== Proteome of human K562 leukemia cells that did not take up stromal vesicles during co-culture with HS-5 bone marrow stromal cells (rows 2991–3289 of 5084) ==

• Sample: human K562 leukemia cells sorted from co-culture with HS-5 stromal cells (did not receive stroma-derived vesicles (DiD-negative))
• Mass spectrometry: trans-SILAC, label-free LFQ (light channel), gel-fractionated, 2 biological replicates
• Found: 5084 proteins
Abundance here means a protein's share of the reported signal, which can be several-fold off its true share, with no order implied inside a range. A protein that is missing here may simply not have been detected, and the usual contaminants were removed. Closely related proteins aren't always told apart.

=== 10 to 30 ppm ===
ABHD12 (Lysophosphatidylserine lipase ABHD12) [Q8N2K0]; ACAA2 (3-ketoacyl-CoA thiolase, mitochondrial) [P42765]; ACADSB (Short/branched chain specific acyl-CoA dehydrogenase, mitochondrial) [P45954]; ACAP2 (Arf-GAP with coiled-coil, ANK repeat and PH domain-containing protein 2) [Q15057]; ADAM10 (Disintegrin and metalloproteinase domain-containing protein 10) [O14672]; ADPRS (ADP-ribosylhydrolase ARH3) [Q9NX46]; AGAP3 (Arf-GAP with GTPase, ANK repeat and PH domain-containing protein 3) [Q96P47]; AGO1 (Protein argonaute-1) [Q9UL18]; AGPAT1 (1-acyl-sn-glycerol-3-phosphate acyltransferase alpha) [Q99943]; AIP (AH receptor-interacting protein) [O00170]; AKAP9 (A-kinase anchor protein 9) [Q99996]; ALG3 (Dol-P-Man:Man(5)GlcNAc(2)-PP-Dol alpha-1,3-mannosyltransferase) [Q92685].
ALG9 (Alpha-1,2-mannosyltransferase ALG9) [Q9H6U8]; ANKHD1 (Ankyrin repeat and KH domain-containing protein 1) [Q8IWZ3]; ANKRD13A (Ankyrin repeat domain-containing protein 13A) [Q8IZ07]; AP1S1 (AP-1 complex subunit sigma-1A) [P61966]; ARRB1 (Beta-arrestin-1) [P49407]; ATP13A2 (Polyamine-transporting ATPase 13A2) [Q9NQ11]; ATP13A3 (Polyamine-transporting ATPase 13A3) [Q9H7F0]; ATP5MJ (ATP synthase F(0) complex subunit j, mitochondrial) [P56378]; ATXN2L (Ataxin-2-like protein) [Q8WWM7]; BABAM2 (BRISC and BRCA1-A complex member 2) [Q9NXR7]; BNIP1 (Vesicle transport protein SEC20) [Q12981]; BRK1 (Protein BRICK1) [Q8WUW1].
BUB1B (Mitotic checkpoint serine/threonine-protein kinase BUB1 beta) [O60566]; CAVIN2 (Caveolae-associated protein 2) [O95810]; CBFB (Core-binding factor subunit beta) [Q13951]; CCDC134 (Coiled-coil domain-containing protein 134) [Q9H6E4]; CCDC51 (Mitochondrial potassium channel) [Q96ER9]; CCNB2 (G2/mitotic-specific cyclin-B2) [O95067]; CD2AP (CD2-associated protein) [Q9Y5K6]; CDK12 (Cyclin-dependent kinase 12) [Q9NYV4]; CDK3 (Cyclin-dependent kinase 3) [Q00526]; CERT1 (Ceramide transfer protein) [Q9Y5P4]; CHD1L (Chromodomain-helicase-DNA-binding protein 1-like) [Q86WJ1]; CHD7 (Chromodomain-helicase-DNA-binding protein 7) [Q9P2D1].
CHMP3 (Charged multivesicular body protein 3) [Q9Y3E7]; CHRAC1 (Chromatin accessibility complex protein 1) [Q9NRG0]; CLN3 (Battenin) [Q13286]; CLNS1A (Methylosome subunit pICln) [P54105]; CLPP (ATP-dependent Clp protease proteolytic subunit, mitochondrial) [Q16740]; CNOT3 (CCR4-NOT transcription complex subunit 3) [O75175]; CNOT6L (CCR4-NOT transcription complex subunit 6-like) [Q96LI5]; COG1 (Conserved oligomeric Golgi complex subunit 1) [Q8WTW3]; COQ8A (Atypical kinase COQ8A, mitochondrial) [Q8NI60]; COX18 (Cytochrome c oxidase assembly protein COX18, mitochondrial) [Q8N8Q8]; CSTF2T (Cleavage stimulation factor subunit 2 tau variant) [Q9H0L4]; CUL7 (Cullin-7) [Q14999].
DAXX (Death domain-associated protein 6) [Q9UER7]; DBR1 (Lariat debranching enzyme) [Q9UK59]; DCTPP1 (dCTP pyrophosphatase 1) [Q9H773]; DHRS11 (Dehydrogenase/reductase SDR family member 11) [Q6UWP2]; DHRS3 (Short-chain dehydrogenase/reductase 3) [O75911]; DLK1 (Protein delta homolog 1) [P80370]; DNA2 (DNA replication ATP-dependent helicase/nuclease DNA2) [P51530]; DNAJC3 (DnaJ homolog subfamily C member 3) [Q13217]; DOHH (Deoxyhypusine hydroxylase) [Q9BU89]; DOLPP1 (Dolichyldiphosphatase 1) [Q86YN1]; DPH1 (2-(3-amino-3-carboxypropyl)histidine synthase subunit 1) [Q9BZG8]; DPY19L1 (Protein C-mannosyl-transferase DPY19L1) [Q2PZI1].
DRAP1 (Dr1-associated corepressor) [Q14919]; DUSP12 (Dual specificity protein phosphatase 12) [Q9UNI6]; DYM (Dymeclin) [Q7RTS9]; DYRK1A (Dual specificity tyrosine-phosphorylation-regulated kinase 1A) [Q13627]; ECE2 (Endothelin-converting enzyme 2) [O60344]; ECSIT (Evolutionarily conserved signaling intermediate in Toll pathway, mitochondrial) [Q9BQ95]; EHMT1 (Histone-lysine N-methyltransferase EHMT1) [Q9H9B1]; EHMT2 (Histone-lysine N-methyltransferase EHMT2) [Q96KQ7]; EI24 (Etoposide-induced protein 2.4 homolog) [O14681]; ELMOD2 (ELMO domain-containing protein 2) [Q8IZ81]; EMC4 (ER membrane protein complex subunit 4) [Q5J8M3]; ENO2 (Gamma-enolase) [P09104].
ENOPH1 (Enolase-phosphatase E1) [Q9UHY7]; ENPP3 (Ectonucleotide pyrophosphatase/phosphodiesterase family member 3) [O14638]; EP400 (E1A-binding protein p400) [Q96L91]; ERCC3 (General transcription and DNA repair factor IIH helicase/translocase subunit XPB) [P19447]; ETNK1 (Ethanolamine kinase 1) [Q9HBU6]; EXOC7 (Exocyst complex component 7) [Q9UPT5]; EXOSC8 (Exosome complex component RRP43) [Q96B26]; EZH2 (Histone-lysine N-methyltransferase EZH2) [Q15910]; FAM50A (Protein FAM50A) [Q14320]; FBH1 (F-box DNA helicase 1) [Q8NFZ0]; FBXO11 (F-box only protein 11) [Q86XK2]; FBXO6 (F-box only protein 6) [Q9NRD1].
FCGR2A/FCGR2C (Low affinity immunoglobulin gamma Fc region receptor II-a) [P12318]; FKBP2 (Peptidyl-prolyl cis-trans isomerase FKBP2) [P26885]; FKBP3 (Peptidyl-prolyl cis-trans isomerase FKBP3) [Q00688]; FLVCR1 (Choline/ethanolamine transporter FLVCR1) [Q9Y5Y0]; FUNDC2 (FUN14 domain-containing protein 2) [Q9BWH2]; GCC2 (GRIP and coiled-coil domain-containing protein 2) [Q8IWJ2]; GGPS1 (Geranylgeranyl pyrophosphate synthase) [O95749]; GINS4 (DNA replication complex GINS protein SLD5) [Q9BRT9]; GIPC1 (PDZ domain-containing protein GIPC1) [O14908]; GLE1 (mRNA export factor GLE1) [Q53GS7]; GMPPB (Mannose-1-phosphate guanylyltransferase catalytic subunit beta) [Q9Y5P6]; GNS (N-acetylglucosamine-6-sulfatase) [P15586].
GOPC (Golgi-associated PDZ and coiled-coil motif-containing protein) [Q9HD26]; GPN3 (GPN-loop GTPase 3) [Q9UHW5]; GTF2H3 (General transcription factor IIH subunit 3) [Q13889]; GUF1 (Translation factor GUF1, mitochondrial) [Q8N442]; GYS1 (Glycogen [starch] synthase, muscle) [P13807]; HARS2 (Histidine--tRNA ligase, mitochondrial) [P49590]; HAX1 (HCLS1-associated protein X-1) [O00165]; HBQ1 (Hemoglobin subunit theta-1) [P09105]; HDAC7 (Histone deacetylase 7) [Q8WUI4]; HDHD5 (Haloacid dehalogenase-like hydrolase domain-containing 5) [Q9BXW7]; HEBP2 (Heme-binding protein 2) [Q9Y5Z4]; HMGB3 (High mobility group protein B3) [O15347].
HPF1 (Histone PARylation factor 1) [Q9NWY4]; HTRA2 (Serine protease HTRA2, mitochondrial) [O43464]; IER3IP1 (Immediate early response 3-interacting protein 1) [Q9Y5U9]; IGBP1 (Immunoglobulin-binding protein 1) [P78318]; IK (Protein Red) [Q13123]; IQGAP3 (Ras GTPase-activating-like protein IQGAP3) [Q86VI3]; IRF2BP1 (Interferon regulatory factor 2-binding protein 1) [Q8IU81]; ITPA (Inosine triphosphate pyrophosphatase) [Q9BY32]; KDM2B (Lysine-specific demethylase 2B) [Q8NHM5]; KIF15 (Kinesin-like protein KIF15) [Q9NS87]; KIF20A (Kinesin-like protein KIF20A) [O95235]; LCMT1 (Leucine carboxyl methyltransferase 1) [Q9UIC8].
LGALS8 (Galectin-8) [O00214]; LIN28B (Protein lin-28 homolog B) [Q6ZN17]; LMBRD2 (G-protein coupled receptor-associated protein LMBRD2) [Q68DH5]; LONP2 (Lon protease homolog 2, peroxisomal) [Q86WA8]; LRRC8A (Volume-regulated anion channel subunit LRRC8A) [Q8IWT6]; LRWD1 (Leucine-rich repeat and WD repeat-containing protein 1) [Q9UFC0]; LUC7L (Putative RNA-binding protein Luc7-like 1) [Q9NQ29]; LYRM4 (LYR motif-containing protein 4) [Q9HD34]; MAGEB1 (Melanoma-associated antigen B1) [P43366]; MAN2B1 (Lysosomal alpha-mannosidase) [O00754]; MAP1A (Microtubule-associated protein 1A) [P78559]; MAP3K7 (Mitogen-activated protein kinase kinase kinase 7) [O43318].
MARCHF6 (E3 ubiquitin-protein ligase MARCHF6) [O60337]; MARK2 (Serine/threonine-protein kinase MARK2) [Q7KZI7]; MCAM (Cell surface glycoprotein MUC18) [P43121]; MED15 (Mediator of RNA polymerase II transcription subunit 15) [Q96RN5]; METTL5 (rRNA N(6)-adenosine-methyltransferase METTL5) [Q9NRN9]; MINPP1 (Multiple inositol polyphosphate phosphatase 1) [Q9UNW1]; MMGT1 (ER membrane protein complex subunit 5) [Q8N4V1]; MPC1 (Mitochondrial pyruvate carrier 1) [Q9Y5U8]; MPG (DNA-3-methyladenine glycosylase) [P29372]; MPHOSPH10 (U3 small nucleolar ribonucleoprotein protein MPP10) [O00566]; MPST (3-mercaptopyruvate sulfurtransferase) [P25325]; MPZL1 (Myelin protein zero-like protein 1) [O95297].
MRPL2 (Large ribosomal subunit protein uL2m) [Q5T653]; MRPL23 (Large ribosomal subunit protein uL23m) [Q16540]; MRPL53 (Large ribosomal subunit protein mL53) [Q96EL3]; MRPL58 (Large ribosomal subunit protein mL62) [Q14197]; MRPS31 (Small ribosomal subunit protein mS31) [Q92665]; MRPS33 (Small ribosomal subunit protein mS33) [Q9Y291]; MT-ND5 (NADH-ubiquinone oxidoreductase chain 5) [P03915]; MTA3 (Metastasis-associated protein MTA3) [Q9BTC8]; MTMR12 (Myotubularin-related protein 12) [Q9C0I1]; MUL1 (Mitochondrial ubiquitin ligase activator of NFKB 1) [Q969V5]; MYD88 (Myeloid differentiation primary response protein MyD88) [Q99836]; MYO6 (Unconventional myosin-VI) [Q9UM54].
NAA20 (N-alpha-acetyltransferase 20) [P61599]; NADSYN1 (Glutamine-dependent NAD(+) synthetase) [Q6IA69]; NBN (Nibrin) [O60934]; NDRG2 (Protein NDRG2) [Q9UN36]; NDUFA11 (NADH dehydrogenase [ubiquinone] 1 alpha subcomplex subunit 11) [Q86Y39]; NEK9 (Serine/threonine-protein kinase Nek9) [Q8TD19]; NELFA (Negative elongation factor A) [Q9H3P2]; NFU1 (NFU1 iron-sulfur cluster scaffold homolog, mitochondrial) [Q9UMS0]; NFYC (Nuclear transcription factor Y subunit gamma) [Q13952]; NISCH (Nischarin) [Q9Y2I1]; NME3 (Nucleoside diphosphate kinase 3) [Q13232]; NMNAT1 (Nicotinamide/nicotinic acid mononucleotide adenylyltransferase 1) [Q9HAN9].
NOA1 (Nitric oxide-associated protein 1) [Q8NC60]; NOL7 (U3 small nucleolar RNA-associated protein NOL7) [Q9UMY1]; NRM (Nurim) [Q8IXM6]; NTPCR (Cancer-related nucleoside-triphosphatase) [Q9BSD7]; NUDT19 (Acyl-coenzyme A diphosphatase NUDT19) [A8MXV4]; NUFIP2 (FMR1-interacting protein NUFIP2) [Q7Z417]; OGA (Protein O-GlcNAcase) [O60502]; OIP5 (Protein Mis18-beta) [O43482]; ORMDL3 (ORM1-like protein 3) [Q8N138]; OSBPL3 (Oxysterol-binding protein-related protein 3) [Q9H4L5]; OTULIN (Ubiquitin thioesterase otulin) [Q96BN8]; PAK4 (Serine/threonine-protein kinase PAK 4) [O96013].
PARP12 (Protein mono-ADP-ribosyltransferase PARP12) [Q9H0J9]; PEX3 (Peroxisomal biogenesis factor 3) [P56589]; PFDN1 (Prefoldin subunit 1) [O60925]; PHF20L1 (PHD finger protein 20-like protein 1) [A8MW92]; PHKG2 (Phosphorylase b kinase gamma catalytic chain, liver/testis isoform) [P15735]; PI4K2A (Phosphatidylinositol 4-kinase type 2-alpha) [Q9BTU6]; PIK3C2A (Phosphatidylinositol 4-phosphate 3-kinase C2 domain-containing subunit alpha) [O00443]; PIK3C3 (Phosphatidylinositol 3-kinase catalytic subunit type 3) [Q8NEB9]; PIK3CG (Phosphatidylinositol 4,5-bisphosphate 3-kinase catalytic subunit gamma isoform) [P48736]; PLBD1 (Phospholipase B-like 1) [Q6P4A8]; PLXNB2 (Plexin-B2) [O15031]; PMVK (Phosphomevalonate kinase) [Q15126].
POGLUT3 (Protein O-glucosyltransferase 3) [Q7Z4H8]; POLDIP3 (Polymerase delta-interacting protein 3) [Q9BY77]; POU2F1/POU2F3 (POU domain, class 2, transcription factor 1) [P14859]; PPIG (Peptidyl-prolyl cis-trans isomerase G) [Q13427]; PPP1R10 (Serine/threonine-protein phosphatase 1 regulatory subunit 10) [Q96QC0]; PRKD2 (Serine/threonine-protein kinase D2) [Q9BZL6]; PROCR (Endothelial protein C receptor) [Q9UNN8]; PSMG4 (Proteasome assembly chaperone 4) [Q5JS54]; PTK2 (Focal adhesion kinase 1) [Q05397]; PTMA (Prothymosin alpha) [P06454]; RAB11FIP1 (Rab11 family-interacting protein 1) [Q6WKZ4]; RAB8B (Ras-related protein Rab-8B) [Q92930].
RABL3 (Rab-like protein 3) [Q5HYI8]; RANBP6 (Ran-binding protein 6) [O60518]; RBM7 (RNA-binding protein 7) [Q9Y580]; RBMX2 (RNA-binding motif protein, X-linked 2) [Q9Y388]; RDH14 (Retinol dehydrogenase 14) [Q9HBH5]; RETSAT (All-trans-retinol 13,14-reductase) [Q6NUM9]; RIOK3 (Serine/threonine-protein kinase RIO3) [O14730]; RMND1 (Required for meiotic nuclear division protein 1 homolog) [Q9NWS8]; RMND5A (E3 ubiquitin-protein transferase RMND5A) [Q9H871]; RNASEH2A (Ribonuclease H2 subunit A) [O75792]; ROMO1 (Reactive oxygen species modulator 1) [P60602]; RPLP1 (Large ribosomal subunit protein P1) [P05386].
RRAGA/RRAGB (Ras-related GTP-binding protein A) [Q7L523]; RRP8 (Ribosomal RNA-processing protein 8) [O43159]; RRS1 (Ribosome biogenesis regulatory protein homolog) [Q15050]; RTN4IP1 (NAD(P)H oxidoreductase RTN4IP1, mitochondrial) [Q8WWV3]; RUFY1 (RUN and FYVE domain-containing protein 1) [Q96T51]; S100A8 (Protein S100-A8) [P05109]; SAAL1 (Protein SAAL1) [Q96ER3]; SCAP (Sterol regulatory element-binding protein cleavage-activating protein) [Q12770]; SEC11C (Signal peptidase complex catalytic subunit SEC11C) [Q9BY50]; SEC24D (Protein transport protein Sec24D) [O94855]; SENP1 (Sentrin-specific protease 1) [Q9P0U3]; SHMT1 (Serine hydroxymethyltransferase, cytosolic) [P34896].
SHTN1 (Shootin-1) [A0MZ66]; SLC25A17 (Peroxisomal membrane protein PMP34) [O43808]; SLC25A19 (Mitochondrial thiamine pyrophosphate carrier) [Q9HC21]; SLC29A2 (Equilibrative nucleoside transporter 2) [Q14542]; SLC30A7 (Zinc transporter 7) [Q8NEW0]; SLC30A9 (Proton-coupled zinc antiporter SLC30A9, mitochondrial) [Q6PML9]; SLC35F2 (Solute carrier family 35 member F2) [Q8IXU6]; SLC67A1 (Solute carrier family 67 member A1) [Q96BI1]; SMAP1 (Stromal membrane-associated protein 1) [Q8IYB5]; SMYD3 (Histone-lysine N-methyltransferase SMYD3) [Q9H7B4]; SNF8 (Vacuolar-sorting protein SNF8) [Q96H20]; SNW1 (SNW domain-containing protein 1) [Q13573].
SPEN (Msx2-interacting protein) [Q96T58]; SPG11 (Spatacsin) [Q96JI7]; SQLE (Squalene monooxygenase) [Q14534]; SRA1 (Steroid receptor RNA activator 1) [Q9HD15]; SRRM2 (Serine/arginine repetitive matrix protein 2) [Q9UQ35]; SSX1 (Protein SSX1) [Q16384]; STUB1 (E3 ubiquitin-protein ligase CHIP) [Q9UNE7]; STX12 (Syntaxin-12) [Q86Y82]; STXBP1 (Syntaxin-binding protein 1) [P61764]; SUMF2 (Inactive C-alpha-formylglycine-generating enzyme 2) [Q8NBJ7]; TACO1 (Translational activator of cytochrome c oxidase 1) [Q9BSH4]; TAF2 (Transcription initiation factor TFIID subunit 2) [Q6P1X5].
TASOR (Protein TASOR) [Q9UK61]; TBC1D23 (TBC1 domain family member 23) [Q9NUY8]; TBPL1 (TATA box-binding protein-like 1) [P62380]; TERF2 (Telomeric repeat-binding factor 2) [Q15554]; TEX2 (Testis-expressed protein 2) [Q8IWB9]; THEM4 (Acyl-coenzyme A thioesterase THEM4) [Q5T1C6]; THEM6 (Protein THEM6) [Q8WUY1]; TIMELESS (Protein timeless homolog) [Q9UNS1]; TIMM13 (Mitochondrial import inner membrane translocase subunit Tim13) [Q9Y5L4]; TM9SF1 (Transmembrane 9 superfamily member 1) [O15321]; TMC6 (Transmembrane channel-like protein 6) [Q7Z403]; TMEM160 (Transmembrane protein 160) [Q9NX00].
TMEM181 (Transmembrane protein 181) [Q9P2C4]; TMPPE (Transmembrane protein with metallophosphoesterase domain) [Q6ZT21]; TMX4 (Thioredoxin-related transmembrane protein 4) [Q9H1E5]; TNFAIP8 (Tumor necrosis factor alpha-induced protein 8) [O95379]; TPRKB (EKC/KEOPS complex subunit TPRKB) [Q9Y3C4]; TRAF2 (TNF receptor-associated factor 2) [Q12933]; TRAPPC1 (Trafficking protein particle complex subunit 1) [Q9Y5R8]; TRAPPC2L (Trafficking protein particle complex subunit 2-like protein) [Q9UL33]; TRIP6 (Thyroid receptor-interacting protein 6) [Q15654]; TRIT1 (tRNA dimethylallyltransferase) [Q9H3H1]; TRMT5 (tRNA (guanine(37)-N(1))-methyltransferase) [Q32P41]; TRMT6 (tRNA (adenine(58)-N(1))-methyltransferase non-catalytic subunit TRM6) [Q9UJA5].
TSPYL1 (Testis-specific Y-encoded-like protein 1) [Q9H0U9]; TTC21B (Tetratricopeptide repeat protein 21B) [Q7Z4L5]; TTK (Dual specificity protein kinase TTK) [P33981]; TUT7 (Terminal uridylyltransferase 7) [Q5VYS8]; TYW1/TYW1B (S-adenosyl-L-methionine-dependent tRNA 4-demethylwyosine synthase TYW1) [Q9NV66]; UBAC2 (Ubiquitin-associated domain-containing protein 2) [Q8NBM4]; UBL5 (Ubiquitin-like protein 5) [Q9BZL1]; UBR1 (E3 ubiquitin-protein ligase UBR1) [Q8IWV7]; UQCRB (Cytochrome b-c1 complex subunit 7) [P14927]; VARS2 (Valine--tRNA ligase, mitochondrial) [B7ZL25]; VCPIP1 (Deubiquitinating protein VCPIP1) [Q96JH7]; VTI1B (Vesicle transport through interaction with t-SNAREs homolog 1B) [Q9UEU0].
VWA8 (von Willebrand factor A domain-containing protein 8) [A3KMH1]; WBP11 (WW domain-binding protein 11) [Q9Y2W2]; WDFY1 (WD repeat and FYVE domain-containing protein 1) [Q8IWB7]; WDR33 (pre-mRNA 3' end processing protein WDR33) [Q9C0J8]; ZBTB8OS (Protein archease) [Q8IWT0]; ZC3H11A (Zinc finger CCCH domain-containing protein 11A) [O75152]; ZC3H7A (Zinc finger CCCH domain-containing protein 7A) [Q8IWR0]; ZC3HC1 (Zinc finger C3HC-type protein 1) [Q86WB0]; ZNF385A (Zinc finger protein 385A) [Q96PM9]; ZNHIT2 (Zinc finger HIT domain-containing protein 2) [Q9UHR6]; ZPR1 (Zinc finger protein ZPR1) [O75312].